Title: Carbonic anhydrase (VIT_01s0127g00720) in Vitis vinifera

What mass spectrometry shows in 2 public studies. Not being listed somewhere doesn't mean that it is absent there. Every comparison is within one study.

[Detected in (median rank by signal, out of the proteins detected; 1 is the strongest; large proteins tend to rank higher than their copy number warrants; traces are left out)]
* leaf (Vitis vinifera with Grapevine red blotch virus) [no. 450 of 3000 (1 study)]
* young leaf [no. 450 of 2400 (1 study)]
* young leaf (Vitis vinifera with Grapevine red blotch virus) [no. 470 of 2400 (1 study)]
* leaf [no. 550 of 2900 (1 study)]
* leaf petiole (Vitis vinifera with Grapevine red blotch virus) [no. 740 of 4000 (1 study)]
* leaf petiole [no. 740 of 3900 (1 study)]
* berry mesocarp [no. 940 of 1400 (1 study)]